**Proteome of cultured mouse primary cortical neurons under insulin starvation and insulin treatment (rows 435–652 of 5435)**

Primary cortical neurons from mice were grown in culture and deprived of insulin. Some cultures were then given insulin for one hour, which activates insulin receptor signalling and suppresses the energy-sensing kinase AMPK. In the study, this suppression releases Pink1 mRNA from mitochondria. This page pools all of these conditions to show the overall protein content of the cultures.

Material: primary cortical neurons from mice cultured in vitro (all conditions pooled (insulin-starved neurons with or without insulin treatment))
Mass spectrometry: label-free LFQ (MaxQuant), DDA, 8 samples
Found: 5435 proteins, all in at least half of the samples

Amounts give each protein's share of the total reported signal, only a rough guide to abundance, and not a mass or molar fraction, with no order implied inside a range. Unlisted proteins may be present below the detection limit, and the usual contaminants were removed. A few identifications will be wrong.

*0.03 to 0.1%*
Abat 4-aminobutyrate aminotransferase, mitochondrial [P61922]
Ablim3 Actin-binding LIM protein 3 [Q69ZX8]
Actn4 Actinin alpha 4 [A0A1L1SV25]
Add1 Alpha-adducin [Q9QYC0]
Ak1 Adenylate kinase isoenzyme 1 [Q9R0Y5]
Ap1b1 AP-1 complex subunit beta-1 [O35643]
Arpc2 Actin-related protein 2/3 complex subunit 2 [Q9CVB6]
Arpc3 Actin-related protein 2/3 complex subunit 3 [Q9JM76]
Arpc4 Actin-related protein 2/3 complex subunit 4 [P59999]
Atl1 Atlastin-1 [Q8BH66]
Atp2a2 Sarcoplasmic/endoplasmic reticulum calcium ATPase 2 [O55143]
Atp2b1 Plasma membrane calcium-transporting ATPase 1 [G5E829]
Atp5mc2/Atp5mc1/Atp5mc3 ATP synthase F(0) complex subunit C2, mitochondrial [P56383]
Atp5mk ATP synthase F(0) complex subunit k, mitochondrial [Q78IK2]
Btf3l4 Transcription factor BTF3 homolog 4 [Q9CQH7]
Cbr1 Carbonyl reductase [NADPH] 1 [P48758]
Cct8 T-complex protein 1 subunit theta [P42932]
Cisd1 CDGSH iron-sulfur domain-containing protein 1 [Q91WS0]
Ckap4 Cytoskeleton-associated protein 4 [Q8BMK4]
Cnrip1 CB1 cannabinoid receptor-interacting protein 1 [Q5M8N0]
Cox5b Cytochrome c oxidase subunit 5B, mitochondrial [P19536]
Cox6c Cytochrome c oxidase subunit 6C [Q9CPQ1]
Cox7b Cytochrome c oxidase subunit 7B, mitochondrial [P56393]
Csnk2a1 Casein kinase II subunit alpha [Q60737]
Ctnna2 Catenin alpha-2 [E0CXB9]
Cycs Cytochrome c, somatic [P62897]
Dctn1 Dynactin subunit 1 [O08788]
Dctn2 Dynactin subunit 2 [Q99KJ8]
Ddx1 ATP-dependent RNA helicase DDX1 [Q91VR5]
Dnaja1 DnaJ homolog subfamily A member 1 [P63037]
Dnm1l Dynamin-1-like protein [Q8K1M6]
Dnpep Aspartyl aminopeptidase [Q9Z2W0]
Dpy30 Protein dpy-30 homolog [Q99LT0]
Dync1li1 Cytoplasmic dynein 1 light intermediate chain 1 [Q8R1Q8]
Eif3a Eukaryotic translation initiation factor 3 subunit A [P23116]
Elavl3 ELAV-like protein 3 [Q60900]
Farp1 FERM, ARHGEF and pleckstrin domain-containing protein 1 [F8VPU2]
G3bp1 Ras GTPase-activating protein-binding protein 1 [P97855]
Gdap1 Ganglioside-induced differentiation-associated protein 1 [O88741]
Gdap1l1 Ganglioside-induced differentiation-associated protein 1-like 1 [Q8VE33]
Glrx3 Glutaredoxin-3 [Q9CQM9]
H1-0 Histone H1.0 [P10922]
Hp1bp3 Heterochromatin protein 1-binding protein 3 [Q3TEA8]
Hsd17b12 Very-long-chain 3-oxoacyl-CoA reductase [O70503]
Ipo7 Importin-7 [Q9EPL8]
Itpa Inosine triphosphate pyrophosphatase [Q9D892]
Lamtor1 Ragulator complex protein LAMTOR1 [Q9CQ22]
Map2 Microtubule-associated protein 2 [P20357]
Map4 Microtubule-associated protein 4 [P27546]
Mapre1 Microtubule-associated protein RP/EB family member 1 [Q61166]
Mpc2 Mitochondrial pyruvate carrier 2 [Q9D023]
Mtatp8 ATP synthase F(0) complex subunit 8 [P03930]
Myc-SYNJ2BP_rat
Myef2 Myelin expression factor 2 [Q8C854]
Myl12b/Myl9 Myosin regulatory light chain 12B [Q3THE2]
Napa Alpha-soluble NSF attachment protein [Q9DB05]
Ncs1 Neuronal calcium sensor 1 [Q8BNY6]
Ndufab1 Acyl carrier protein, mitochondrial [Q9CR21]
Nova2 RNA-binding protein Nova-2 [A0A1W2P872]
Npepps Puromycin-sensitive aminopeptidase [Q11011]
Npm3 Nucleoplasmin-3 [Q9CPP0]
Nutf2 Nuclear transport factor 2 [P61971]
Oat Ornithine aminotransferase, mitochondrial [P29758]
Oga Protein O-GlcNAcase [Q9EQQ9]
Pabpc1 Polyadenylate-binding protein 1 [P29341]
Pfdn5 Prefoldin subunit 5 [Q9WU28]
Pgls 6-phosphogluconolactonase [Q9CQ60]
Plxna4 Plexin-A4 [Q80UG2]
Ppp3r1 Calcineurin subunit B type 1 [Q63810]
Prdx3 Thioredoxin-dependent peroxide reductase, mitochondrial [P20108]
Prkaca cAMP-dependent protein kinase catalytic subunit alpha [P05132]
Prkacb cAMP-dependent protein kinase catalytic subunit beta [P68181]
Prmt1 Protein arginine N-methyltransferase 1 [Q9JIF0]
Psma4 Proteasome subunit alpha type-4 [Q9R1P0]
Psma5 Proteasome subunit alpha type-5 [Q9Z2U1]
Psmb1 Proteasome subunit beta type-1 [O09061]
Psmb3 Proteasome subunit beta type-3 [Q9R1P1]
Psmc1 26S proteasome regulatory subunit 4 [P62192]
Psmc3 26S proteasome regulatory subunit 6A [O88685]
Psmd11 26S proteasome non-ATPase regulatory subunit 11 [Q8BG32]
Psmd13 26S proteasome non-ATPase regulatory subunit 13 [Q9WVJ2]
Psmd6 26S proteasome non-ATPase regulatory subunit 6 [Q99JI4]
Pspc1 Paraspeckle component 1 [Q8R326]
Ptbp1 Polypyrimidine tract-binding protein 1 [P17225]
Ptges3 Prostaglandin E synthase 3 [Q9R0Q7]
Pygb Glycogen phosphorylase, brain form [Q8CI94]
Rab11b Ras-related protein Rab-11B [P46638]
Rab2a Ras-related protein Rab-2A [P53994]
Ran GTP-binding nuclear protein Ran [P62827]
Rangap1 Ran GTPase-activating protein 1 [P46061]
Reep5 Receptor expression-enhancing protein [G3X8R0]
Rhoa Transforming protein RhoA [Q9QUI0]
Rpl10a Ribosomal protein [A0A3B2WBL1]
Rpl11 Large ribosomal subunit protein uL5 [Q9CXW4]
Rpl12 Large ribosomal subunit protein uL11 [P35979]
Rpl13a Large ribosomal subunit protein uL13 [P19253]
Rpl17 Large ribosomal subunit protein uL22 [Q9CPR4]
Rpl27 Large ribosomal subunit protein eL27 [P61358]
Rpl27a Large ribosomal subunit protein uL15 [P14115]
Rpl5 Large ribosomal subunit protein uL18 [P47962]
Rpl7a Large ribosomal subunit protein eL8 [P12970]
Rps14 Small ribosomal subunit protein uS11 [P62264]
Rps23 Small ribosomal subunit protein uS12 [P62267]
Rps25 Small ribosomal subunit protein eS25 [P62852]
Rps3 Small ribosomal subunit protein uS3 [P62908]
Rps6 Small ribosomal subunit protein eS6 [P62754]
Rttn Rotatin [Q8R4Y8]
Slc1a3 Excitatory amino acid transporter 1 [P56564]
Snap25 Synaptosomal-associated protein 25 [P60879]
Sptbn1 Spectrin beta chain, non-erythrocytic 1 [Q62261]
Srsf6 Serine/arginine-rich splicing factor 6 [Q3TWW8]
Srsf7 Serine/arginine-rich splicing factor 7 [Q8BL97]
Ssr1 Translocon-associated protein subunit alpha [Q9CY50]
Stip1 Stress-induced-phosphoprotein 1 [Q60864]
Stoml2 Stomatin-like protein 2, mitochondrial [Q99JB2]
Timm50 Mitochondrial import inner membrane translocase subunit TIM50 [Q9D880]
Tmed10 Transmembrane emp24 domain-containing protein 10 [Q9D1D4]
Tmod2 Tropomodulin-2 [Q9JKK7]
Trim28 Transcription intermediary factor 1-beta [Q62318]
Ube2n Ubiquitin-conjugating enzyme E2 N [P61089]
Vat1 Synaptic vesicle membrane protein VAT-1 homolog [Q62465]
Xpo1 Exportin-1 [Q6P5F9]

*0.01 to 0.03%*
Acsl4 Long-chain-fatty-acid--CoA ligase 4 [Q9QUJ7]
Actr2 Actin-related protein 2 [P61161]
Alg2 Alpha-1,3/1,6-mannosyltransferase ALG2 [Q9DBE8]
Ank2 Ankyrin 2, brain [S4R2F3]
Arl6ip5 PRA1 family protein 3 [Q8R5J9]
Asns Asparagine synthetase [glutamine-hydrolyzing] [Q61024]
Atp6v1f V-type proton ATPase subunit F [Q9D1K2]
Btf3 Transcription factor BTF3 [Q64152]
C1qbp Complement component 1 Q subcomponent-binding protein, mitochondrial [O35658]
Cd200 OX-2 membrane glycoprotein [O54901]
Copa Coatomer subunit alpha [Q8CIE6]
Csnk2b Casein kinase II subunit beta [P67871]
Ctnna1 Catenin alpha-1 [P26231]
Ctsd Cathepsin D [P18242]
Cyp51a1 Lanosterol 14-alpha demethylase [Q8K0C4]
Dbi Acyl-CoA-binding protein [P31786]
Dcakd Dephospho-CoA kinase domain-containing protein [Q8BHC4]
Dnajc11 DnaJ homolog subfamily C member 11 [Q5U458]
Echs1 Enoyl-CoA hydratase, mitochondrial [Q8BH95]
Eif2s1 Eukaryotic translation initiation factor 2 subunit 1 [Q6ZWX6]
Elavl1 ELAV-like protein 1 [P70372]
Epb41l1 Erythrocyte membrane protein band 4.1 like 1 [E9PV14]
Erp29 Endoplasmic reticulum resident protein 29 [P57759]
Farsa Phenylalanine--tRNA ligase alpha subunit [Q8C0C7]
Fis1 Mitochondrial fission 1 protein [Q9CQ92]
Get3 ATPase GET3 [O54984]
Gmfb Glia maturation factor beta [Q9CQI3]
Gnaq Guanine nucleotide-binding protein G(q) subunit alpha [P21279]
Golt1b Vesicle transport protein GOT1B [Q9CR60]
Got1 Aspartate aminotransferase, cytoplasmic [P05201]
Gprasp1 G-protein coupled receptor-associated sorting protein 1 [Q5U4C1]
Hadhb Trifunctional enzyme subunit beta, mitochondrial [Q99JY0]
Herc2 E3 ubiquitin-protein ligase HERC2 [Q4U2R1]
Hnrnpll Heterogeneous nuclear ribonucleoprotein L-like [Q921F4]
Hsdl1 Inactive hydroxysteroid dehydrogenase-like protein 1 [Q8BTX9]
Idi1 Isopentenyl-diphosphate Delta-isomerase 1 [P58044]
Ina Alpha-internexin [P46660]
Lars1 Leucine--tRNA ligase, cytoplasmic [Q8BMJ2]
Mff Mitochondrial fission factor [Q6PCP5]
Mybbp1a Myb-binding protein 1A [Q7TPV4]
Naxe NAD(P)H-hydrate epimerase [Q8K4Z3]
Ndufa4 Cytochrome c oxidase subunit NDUFA4 [Q62425]
Ndufa8 NADH dehydrogenase [ubiquinone] 1 alpha subcomplex subunit 8 [Q9DCJ5]
Ndufb3 NADH dehydrogenase [ubiquinone] 1 beta subcomplex subunit 3 [Q9CQZ6]
Ndufs8 NADH dehydrogenase [ubiquinone] iron-sulfur protein 8, mitochondrial [Q8K3J1]
Ndufv2 NADH dehydrogenase [ubiquinone] flavoprotein 2, mitochondrial [Q9D6J6]
Nop56 Nucleolar protein 56 [Q9D6Z1]
Nop58 Nucleolar protein 58 [Q6DFW4]
Nsg2 Neuronal vesicle trafficking-associated protein 2 [P47759]
Pdha1 Pyruvate dehydrogenase E1 component subunit alpha, somatic form, mitochondrial [P35486]
Pfn2 Profilin-2 [Q9JJV2]
Ppib Peptidyl-prolyl cis-trans isomerase B [P24369]
Ppp2r2a Serine/threonine-protein phosphatase 2A 55 kDa regulatory subunit B alpha isoform [Q6P1F6]
Prdx1 Peroxiredoxin-1 [P35700]
Psma7 Proteasome subunit alpha type-7 [Q9Z2U0]
Psmb4 Proteasome subunit beta type-4 [P99026]
Psmc2 26S proteasome regulatory subunit 7 [P46471]
Psmd1 26S proteasome non-ATPase regulatory subunit 1 [Q3TXS7]
Psmd14 26S proteasome non-ATPase regulatory subunit 14 [O35593]
Psmd3 26S proteasome non-ATPase regulatory subunit 3 [P14685]
Rab14 Ras-related protein Rab-14 [Q91V41]
Rab5b Ras-related protein Rab-5B [P61021]
Rala Ras-related protein Ral-A [P63321]
Rbm12 RNA-binding protein 12 [Q8R4X3]
Rpl14 Large ribosomal subunit protein eL14 [Q9CR57]
Rpl19 Large ribosomal subunit protein eL19 [P84099]
Rpl24 Large ribosomal subunit protein eL24 [Q8BP67]
Rpl26 Large ribosomal subunit protein uL24 [P61255]
Rpl28 Large ribosomal subunit protein eL28 [P41105]
Rpl35 Large ribosomal subunit protein uL29 [Q6ZWV7]
Rps11 Small ribosomal subunit protein uS17 [P62281]
Rps19 Small ribosomal subunit protein eS19 [Q9CZX8]
Rps28 Small ribosomal subunit protein eS28 [P62858]
Sar1a Small COPII coat GTPase SAR1A [P36536]
Septin5 Septin-5 [Q9Z2Q6]
Serpinh1 Serpin H1 [P19324]
Sf3b1 Splicing factor 3B subunit 1 [Q99NB9]
Shmt2 Serine hydroxymethyltransferase, mitochondrial [Q9CZN7]
Slc1a4 Neutral amino acid transporter A [O35874]
Slc25a1 Tricarboxylate transport protein, mitochondrial [Q8JZU2]
Snrnp200 U5 small nuclear ribonucleoprotein 200 kDa helicase [Q6P4T2]
Snrpg Small nuclear ribonucleoprotein G [P62309]
Srgap2 SLIT-ROBO Rho GTPase-activating protein 2 [Q91Z67]
Tfrc Transferrin receptor protein 1 [Q62351]
Tmco1 Calcium load-activated calcium channel [Q921L3]
Tomm70 Mitochondrial import receptor subunit TOM70 [Q9CZW5]
Ttyh3 Protein tweety homolog 3 [Q6P5F7]
Txndc5 Thioredoxin domain-containing protein 5 [Q91W90]
Uchl3/Uchl4 Ubiquitin carboxyl-terminal hydrolase isozyme L3 [Q9JKB1]
Uggt1 UDP-glucose:glycoprotein glucosyltransferase 1 [Q6P5E4]
Uqcr10 Cytochrome b-c1 complex subunit 9 [Q8R1I1]
Vbp1 Prefoldin subunit 3 [P61759]
Vps11 Vacuolar protein sorting-associated protein 11 homolog [Q91W86]
Vsnl1 Visinin-like protein 1 [P62761]
Vta1 Vacuolar protein sorting-associated protein VTA1 homolog [Q9CR26]
Zc3h7b Zinc finger CCCH type containing 7B [F8VPP8]